# Apolipophorins (APZ42_030615), Daphnia magna

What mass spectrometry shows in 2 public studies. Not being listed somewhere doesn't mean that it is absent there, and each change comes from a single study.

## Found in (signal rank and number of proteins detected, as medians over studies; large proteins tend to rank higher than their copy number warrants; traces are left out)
- whole organism [#7 of 2300 (1 study)]
- whole body [#18 of 4400 (1 study)]
- gut [#680 of 5000 (1 study)]